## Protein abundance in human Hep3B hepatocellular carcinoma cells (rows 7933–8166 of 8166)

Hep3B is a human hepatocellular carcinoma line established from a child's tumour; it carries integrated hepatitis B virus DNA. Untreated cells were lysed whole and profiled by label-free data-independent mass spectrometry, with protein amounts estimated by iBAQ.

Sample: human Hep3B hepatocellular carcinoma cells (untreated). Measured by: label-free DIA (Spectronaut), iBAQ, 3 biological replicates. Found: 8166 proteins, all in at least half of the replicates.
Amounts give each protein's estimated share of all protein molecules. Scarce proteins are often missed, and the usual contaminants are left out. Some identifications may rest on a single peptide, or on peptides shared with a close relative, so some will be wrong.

- ZC3H10 – Zinc finger CCCH domain-containing protein 10; 0.099 ppm
- RIT1 – GTP-binding protein Rit1; 0.097 ppm
- NFIX – Nuclear factor 1 X-type; 0.096 ppm, detected in 2 of 3
- SPON1 – Spondin-1; 0.096 ppm, detected in 2 of 3
- CLTCL1 – Clathrin heavy chain 2; 0.095 ppm
- KBTBD7 – Kelch repeat and BTB domain-containing protein 7; 0.094 ppm, detected in 2 of 3
- SLC35A1 – CMP-sialic acid transporter; 0.094 ppm
- MIIP – Migration and invasion-inhibitory protein; 0.092 ppm, detected in 2 of 3
- ATG10 – Ubiquitin-like-conjugating enzyme ATG10; 0.092 ppm, detected in 2 of 3
- MST1 – Hepatocyte growth factor-like protein; 0.091 ppm, detected in 2 of 3
- MCF2L – Guanine nucleotide exchange factor DBS; 0.091 ppm
- PSEN2 – Presenilin-2; 0.091 ppm, detected in 2 of 3
- AKAP5 – A-kinase anchor protein 5; 0.091 ppm
- PTK2B – Protein-tyrosine kinase 2-beta; 0.09 ppm, detected in 2 of 3
- APLF – Aprataxin and PNK-like factor; 0.09 ppm, detected in 2 of 3
- HFE – Hereditary hemochromatosis protein; 0.089 ppm, detected in 2 of 3
- SEMA3B – Semaphorin-3B; 0.089 ppm
- BRD10 – Uncharacterized bromodomain-containing protein 10; 0.089 ppm
- SFR1 – Swi5-dependent recombination DNA repair protein 1 homolog; 0.089 ppm
- C2CD2L – Phospholipid transfer protein C2CD2L; 0.088 ppm
- CEP95 – Centrosomal protein of 95 kDa; 0.088 ppm
- PCGF5 – Polycomb group RING finger protein 5; 0.087 ppm, detected in 2 of 3
- TATDN2 – 3'-5' RNA nuclease TATDN2; 0.087 ppm
- ZNF3 – Zinc finger protein 3; 0.087 ppm
- SMCR8 – Guanine nucleotide exchange protein SMCR8; 0.086 ppm, detected in 2 of 3
- WDR7 – WD repeat-containing protein 7; 0.086 ppm
- PHC1 – Polyhomeotic-like protein 1; 0.085 ppm
- ANKS3 – Ankyrin repeat and SAM domain-containing protein 3; 0.085 ppm
- CYP4F8 – Cytochrome P450 4F8; 0.084 ppm, detected in 2 of 3
- ATP4A – Potassium-transporting ATPase alpha chain 1; 0.083 ppm, detected in 2 of 3
- FERRY3 – Ferry endosomal RAB5 effector complex subunit 3; 0.083 ppm
- ANO8 – Anoctamin-8; 0.083 ppm
- DSEL – Dermatan-sulfate epimerase-like protein; 0.082 ppm
- TLE4 – Transducin-like enhancer protein 4; 0.081 ppm, detected in 2 of 3
- MYSM1 – Deubiquitinase MYSM1; 0.081 ppm
- NEO1 – Neogenin; 0.081 ppm
- SV2A – Synaptic vesicle glycoprotein 2A; 0.081 ppm
- ZC3H12A – Endoribonuclease ZC3H12A; 0.08 ppm, detected in 2 of 3
- CSMD1 – CUB and sushi domain-containing protein 1; 0.08 ppm
- SUCO – SUN domain-containing ossification factor; 0.079 ppm
- RFX7 – DNA-binding protein RFX7; 0.079 ppm
- ZNF532 – Zinc finger protein 532; 0.079 ppm, detected in 2 of 3
- GREB1 – Protein GREB1; 0.079 ppm
- STX2 – Syntaxin-2; 0.079 ppm, detected in 2 of 3
- CDK18 – Cyclin-dependent kinase 18; 0.079 ppm, detected in 2 of 3
- ZFP2 – Zinc finger protein ZFP2; 0.078 ppm
- UNC13C – Protein unc-13 homolog C; 0.078 ppm
- CCDC18 – Coiled-coil domain-containing protein 18; 0.078 ppm
- TBC1D12 – TBC1 domain family member 12; 0.078 ppm
- SNAP47 – Synaptosomal-associated protein 47; 0.077 ppm, detected in 2 of 3
- PPIP5K1 – Inositol hexakisphosphate and diphosphoinositol-pentakisphosphate kinase 1; 0.077 ppm
- ATXN1 – Ataxin-1; 0.077 ppm, detected in 2 of 3
- NAAA – N-acylethanolamine-hydrolyzing acid amidase; 0.077 ppm, detected in 2 of 3
- OR9A1P – Olfactory receptor 9A1; 0.076 ppm
- CLOCK – Circadian locomoter output cycles protein kaput; 0.076 ppm, detected in 2 of 3
- BRCA2 – Breast cancer type 2 susceptibility protein; 0.076 ppm
- KMT2C – Histone-lysine N-methyltransferase 2C; 0.076 ppm
- AOC1 – Diamine oxidase [copper-containing]; 0.075 ppm, detected in 2 of 3
- PRICKLE2 – Prickle-like protein 2; 0.075 ppm, detected in 2 of 3
- CYP3A7 – Cytochrome P450 3A7; 0.074 ppm
- RANBP17 – Ran-binding protein 17; 0.073 ppm
- FOXJ2 – Forkhead box protein J2; 0.072 ppm
- ANKRD11 – Ankyrin repeat domain-containing protein 11; 0.072 ppm
- MLXIP – MLX-interacting protein; 0.071 ppm
- MLH3 – DNA mismatch repair protein Mlh3; 0.071 ppm
- RGPD5 – RANBP2-like and GRIP domain-containing protein 5/6; 0.07 ppm
- DGKH – Diacylglycerol kinase eta; 0.07 ppm, detected in 2 of 3
- CSPP1 – Centrosome and spindle pole-associated protein 1; 0.07 ppm, detected in 2 of 3
- USP31 – Ubiquitin carboxyl-terminal hydrolase 31; 0.069 ppm
- SLC66A2 – Solute carrier family 66 member 2; 0.069 ppm, detected in 2 of 3
- RTTN – Rotatin; 0.068 ppm, detected in 2 of 3
- SIVA1 – Apoptosis regulatory protein Siva; 0.067 ppm, detected in 2 of 3
- CCNE1 – G1/S-specific cyclin-E1; 0.067 ppm, detected in 2 of 3
- CNOT6 – CCR4-NOT transcription complex subunit 6; 0.067 ppm, detected in 2 of 3
- DNAH3 – Dynein axonemal heavy chain 3; 0.066 ppm
- DPF3 – Zinc finger protein DPF3; 0.066 ppm
- SLC36A1 – Proton-coupled amino acid transporter 1; 0.066 ppm, detected in 2 of 3
- E2F5 – Transcription factor E2F5; 0.065 ppm, detected in 2 of 3
- VEGFD – Vascular endothelial growth factor D; 0.065 ppm, detected in 2 of 3
- MKNK2 – MAP kinase-interacting serine/threonine-protein kinase 2; 0.065 ppm
- EPB41L4B – Band 4.1-like protein 4B; 0.065 ppm, detected in 2 of 3
- ABTB2 – Ankyrin repeat and BTB/POZ domain-containing protein 2; 0.064 ppm
- ZFHX4 – Zinc finger homeobox protein 4; 0.063 ppm
- SPIN4 – Spindlin-4; 0.063 ppm, detected in 2 of 3
- KALRN – Kalirin; 0.063 ppm
- TEP1 – Telomerase protein component 1; 0.062 ppm
- PLXNC1 – Plexin-C1; 0.062 ppm, detected in 2 of 3
- MBLAC1 – Metallo-beta-lactamase domain-containing protein 1; 0.062 ppm, detected in 2 of 3
- CYP4V2 – Cytochrome P450 4V2; 0.062 ppm
- ST3GAL5 – Lactosylceramide alpha-2,3-sialyltransferase; 0.061 ppm, detected in 2 of 3
- PHLPP1 – PH domain leucine-rich repeat-containing protein phosphatase 1; 0.061 ppm
- FBXO46 – F-box only protein 46; 0.06 ppm
- CPN1 – Carboxypeptidase N catalytic chain; 0.06 ppm
- ZNF479 – Zinc finger protein 479; 0.059 ppm
- SYBU – Syntabulin; 0.059 ppm, detected in 2 of 3
- NID2 – Nidogen-2; 0.059 ppm, detected in 2 of 3
- MSANTD7 – Myb/SANT-like DNA-binding domain-containing protein 7; 0.058 ppm
- HHIP – Hedgehog-interacting protein; 0.058 ppm, detected in 2 of 3
- CCDC91 – Coiled-coil domain-containing protein 91; 0.058 ppm, detected in 2 of 3
- EPHB6 – Ephrin type-B receptor 6; 0.057 ppm, detected in 2 of 3
- TOB2 – Protein Tob2; 0.057 ppm
- KCTD20 – BTB/POZ domain-containing protein KCTD20; 0.056 ppm
- PWWP3B – PWWP domain-containing DNA repair factor 3B; 0.056 ppm
- SLIT2 – Slit homolog 2 protein; 0.055 ppm
- PJA1 – E3 ubiquitin-protein ligase Praja-1; 0.055 ppm
- WDFY3 – WD repeat and FYVE domain-containing protein 3; 0.054 ppm
- SCLT1 – Sodium channel and clathrin linker 1; 0.054 ppm
- ZC3H6 – Zinc finger CCCH domain-containing protein 6; 0.054 ppm, detected in 2 of 3
- ZNF655 – Zinc finger protein 655; 0.053 ppm, detected in 2 of 3
- SPAM1 – Hyaluronidase PH-20; 0.053 ppm
- BRWD1 – Bromodomain and WD repeat-containing protein 1; 0.053 ppm
- TIAM2 – Rho guanine nucleotide exchange factor TIAM2; 0.053 ppm
- TRIB3 – Tribbles homolog 3; 0.053 ppm, detected in 2 of 3
- ZNF891 – Zinc finger protein 891; 0.052 ppm
- FMO4 – Dimethylaniline monooxygenase [N-oxide-forming] 4; 0.05 ppm
- CYFIP2 – Cytoplasmic FMR1-interacting protein 2; 0.05 ppm
- TMPRSS6 – Transmembrane protease serine 6; 0.049 ppm
- ZNF865 – Zinc finger protein 865; 0.048 ppm, detected in 2 of 3
- WASH6P – WAS protein family homolog 6; 0.048 ppm
- POMT1 – Protein O-mannosyl-transferase 1; 0.048 ppm, detected in 2 of 3
- TMEM94 – Transmembrane protein 94; 0.047 ppm
- CLBA1 – Uncharacterized protein CLBA1; 0.047 ppm, detected in 2 of 3
- ADCK1 – AarF domain-containing protein kinase 1; 0.047 ppm
- VWDE – von Willebrand factor D and EGF domain-containing protein; 0.047 ppm, detected in 2 of 3
- SIAH2 – E3 ubiquitin-protein ligase SIAH2; 0.046 ppm
- ADH1A – Alcohol dehydrogenase 1A; 0.045 ppm
- MUS81 – Structure-specific endonuclease subunit MUS81; 0.045 ppm
- BBS2 – BBSome complex member BBS2; 0.045 ppm, detected in 2 of 3
- FCGBP – IgGFc-binding protein; 0.045 ppm, detected in 2 of 3
- PLXNA3 – Plexin-A3; 0.043 ppm
- PPP2R3A – Serine/threonine-protein phosphatase 2A regulatory subunit B'' subunit alpha; 0.043 ppm, detected in 2 of 3
- DYNC2H1 – Cytoplasmic dynein 2 heavy chain 1; 0.043 ppm
- CGREF1 – Cell growth regulator with EF hand domain protein 1; 0.042 ppm
- EML6 – Echinoderm microtubule-associated protein-like 6; 0.042 ppm, detected in 2 of 3
- MECOM – Histone-lysine N-methyltransferase MECOM; 0.041 ppm
- ODF2 – Outer dense fiber protein 2; 0.04 ppm, detected in 2 of 3
- SENP5 – Sentrin-specific protease 5; 0.039 ppm, detected in 2 of 3
- NIN – Ninein; 0.039 ppm, detected in 2 of 3
- ATXN7 – Ataxin-7; 0.039 ppm
- USP38 – Ubiquitin carboxyl-terminal hydrolase 38; 0.039 ppm, detected in 2 of 3
- PHKA1 – Phosphorylase b kinase regulatory subunit alpha, skeletal muscle isoform; 0.039 ppm, detected in 2 of 3
- GMCL1 – Germ cell-less protein-like 1; 0.038 ppm, detected in 2 of 3
- ZNF239 – Zinc finger protein 239; 0.038 ppm, detected in 2 of 3
- LCT – Lactase/phlorizin hydrolase; 0.037 ppm, detected in 2 of 3
- ARHGAP39 – Rho GTPase-activating protein 39; 0.036 ppm, detected in 2 of 3
- PTPN5 – Tyrosine-protein phosphatase non-receptor type 5; 0.036 ppm
- SRGAP1 – SLIT-ROBO Rho GTPase-activating protein 1; 0.036 ppm
- ACTN2 – Alpha-actinin-2; 0.036 ppm, detected in 2 of 3
- ARHGAP42 – Rho GTPase-activating protein 42; 0.036 ppm, detected in 2 of 3
- SPATA31H1 – Spermatogenesis-associated protein 31H1; 0.035 ppm
- RIN2 – Ras and Rab interactor 2; 0.034 ppm, detected in 2 of 3
- CLEC16A – Protein CLEC16A; 0.034 ppm, detected in 2 of 3
- CASZ1 – Zinc finger protein castor homolog 1; 0.034 ppm, detected in 2 of 3
- MLLT10 – Protein AF-10; 0.034 ppm
- FAM193B – Protein FAM193B; 0.033 ppm
- TEDC2 – Tubulin epsilon and delta complex protein 2; 0.033 ppm
- VWA3B – von Willebrand factor A domain-containing protein 3B; 0.033 ppm, detected in 2 of 3
- CAPN15 – Calpain-15; 0.033 ppm, detected in 2 of 3
- RLIM – E3 ubiquitin-protein ligase RLIM; 0.032 ppm, detected in 2 of 3
- INPP5J – Phosphatidylinositol 4,5-bisphosphate 5-phosphatase A; 0.032 ppm, detected in 2 of 3
- HIVEP2 – Transcription factor HIVEP2; 0.032 ppm
- ZNF195 – Zinc finger protein 195; 0.031 ppm, detected in 2 of 3
- ALPK3 – Alpha-protein kinase 3; 0.031 ppm
- SNX29 – Sorting nexin-29; 0.031 ppm, detected in 2 of 3
- DOK2 – Docking protein 2; 0.03 ppm, detected in 2 of 3
- ANKRD42 – Ankyrin repeat domain-containing protein 42; 0.029 ppm, detected in 2 of 3
- LPAR3 – Lysophosphatidic acid receptor 3; 0.029 ppm
- DCHS2 – Protocadherin-23; 0.029 ppm
- TTC39A – Tetratricopeptide repeat protein 39A; 0.029 ppm, detected in 2 of 3
- NEK8 – Serine/threonine-protein kinase Nek8; 0.029 ppm, detected in 2 of 3
- ARHGAP26 – Rho GTPase-activating protein 26; 0.029 ppm, detected in 2 of 3
- IPP – Actin-binding protein IPP; 0.029 ppm, detected in 2 of 3
- MYO9A – Unconventional myosin-IXa; 0.028 ppm
- SOX4 – Transcription factor SOX-4; 0.027 ppm
- LARP6 – La-related protein 6; 0.027 ppm
- KIAA1958 – Uncharacterized protein KIAA1958; 0.027 ppm
- MAMDC2 – MAM domain-containing protein 2; 0.026 ppm, detected in 2 of 3
- RWDD3 – RWD domain-containing protein 3; 0.026 ppm, detected in 2 of 3
- RAPGEF5 – Rap guanine nucleotide exchange factor 5; 0.026 ppm, detected in 2 of 3
- LILRA4 – Leukocyte immunoglobulin-like receptor subfamily A member 4; 0.025 ppm
- RUBCN – Run domain Beclin-1-interacting and cysteine-rich domain-containing protein; 0.025 ppm
- REST – RE1-silencing transcription factor; 0.024 ppm
- BCOR – BCL-6 corepressor; 0.024 ppm
- JARID2 – Protein Jumonji; 0.023 ppm
- ZNF761 – Zinc finger protein 761; 0.023 ppm
- PKN3 – Serine/threonine-protein kinase N3; 0.023 ppm, detected in 2 of 3
- CC2D2A – Coiled-coil and C2 domain-containing protein 2A; 0.022 ppm, detected in 2 of 3
- ZBTB17 – Zinc finger and BTB domain-containing protein 17; 0.022 ppm
- MORC4 – MORC family CW-type zinc finger protein 4; 0.022 ppm, detected in 2 of 3
- PIPSL – Putative PIP5K1A and PSMD4-like protein; 0.021 ppm, detected in 2 of 3
- XYLT1 – Xylosyltransferase 1; 0.021 ppm, detected in 2 of 3
- PTPRS – Receptor-type tyrosine-protein phosphatase S; 0.021 ppm, detected in 2 of 3
- ABCC6 – ATP-binding cassette sub-family C member 6; 0.02 ppm, detected in 2 of 3
- RAD51D – DNA repair protein RAD51 homolog 4; 0.02 ppm, detected in 2 of 3
- DNHD1 – Dynein heavy chain domain-containing protein 1; 0.02 ppm, detected in 2 of 3
- TRIM46 – Tripartite motif-containing protein 46; 0.019 ppm, detected in 2 of 3
- TRIM60 – Tripartite motif-containing protein 60; 0.018 ppm
- ZNF724 – Zinc finger protein 724; 0.018 ppm, detected in 2 of 3
- RGPD1 – RANBP2-like and GRIP domain-containing protein 1; 0.018 ppm
- CUL9 – Cullin-9; 0.018 ppm, detected in 2 of 3
- ZFYVE26 – Zinc finger FYVE domain-containing protein 26; 0.017 ppm, detected in 2 of 3
- DOCK2 – Dedicator of cytokinesis protein 2; 0.017 ppm, detected in 2 of 3
- PLK4 – Serine/threonine-protein kinase PLK4; 0.016 ppm, detected in 2 of 3
- BRWD3 – Bromodomain and WD repeat-containing protein 3; 0.016 ppm, detected in 2 of 3
- RBL2 – Retinoblastoma-like protein 2; 0.016 ppm, detected in 2 of 3
- SERGEF – Secretion-regulating guanine nucleotide exchange factor; 0.016 ppm, detected in 2 of 3
- NRIP1 – Nuclear receptor-interacting protein 1; 0.015 ppm
- LRRC7 – Leucine-rich repeat-containing protein 7; 0.015 ppm, detected in 2 of 3
- PHF20 – PHD finger protein 20; 0.015 ppm, detected in 2 of 3
- MTMR4 – Phosphatidylinositol-3,5-bisphosphate 3-phosphatase MTMR4; 0.015 ppm, detected in 2 of 3
- DNAH1 – Dynein axonemal heavy chain 1; 0.015 ppm, detected in 2 of 3
- IPMK – Inositol polyphosphate multikinase; 0.015 ppm, detected in 2 of 3
- VPS13B – Intermembrane lipid transfer protein VPS13B; 0.014 ppm
- WDFY4 – WD repeat- and FYVE domain-containing protein 4; 0.014 ppm
- SKIL – Ski-like protein; 0.014 ppm, detected in 2 of 3
- TSHZ3 – Teashirt homolog 3; 0.013 ppm, detected in 2 of 3
- CADPS – Calcium-dependent secretion activator 1; 0.012 ppm, detected in 2 of 3
- PPRC1 – Peroxisome proliferator-activated receptor gamma coactivator-related protein 1; 0.012 ppm, detected in 2 of 3
- NPRL2 – GATOR1 complex protein NPRL2; 0.012 ppm, detected in 2 of 3
- ZNF211 – Zinc finger protein 211; 0.011 ppm, detected in 2 of 3
- ADD2 – Beta-adducin; 0.011 ppm, detected in 2 of 3
- ZNF658 – Zinc finger protein 658; 0.011 ppm
- PCNX3 – Pecanex-like protein 3; 0.01 ppm
- TECTA – Alpha-tectorin; 0.0089 ppm, detected in 2 of 3
- PDZD2 – PDZ domain-containing protein 2; 0.0086 ppm, detected in 2 of 3
- CEP63 – Centrosomal protein of 63 kDa; 0.0086 ppm, detected in 2 of 3
- NSUN3 – tRNA (cytosine(34)-C(5))-methyltransferase, mitochondrial; 0.0073 ppm, detected in 2 of 3
- PCDHGA5 – Protocadherin gamma-A5; 0.0045 ppm, detected in 2 of 3
- CENPL – Centromere protein L; 0.0035 ppm, detected in 2 of 3
- FAT2 – Protocadherin Fat 2; 0.0034 ppm, detected in 2 of 3
- FAT4 – Protocadherin Fat 4; 0.0028 ppm, detected in 2 of 3
- MMRN1 – Multimerin-1; 0.0021 ppm, detected in 2 of 3
- MEGF8 – Multiple epidermal growth factor-like domains protein 8; 0.0015 ppm, detected in 2 of 3
- EFNA3 – Ephrin-A3; 0.0003 ppm, detected in 2 of 3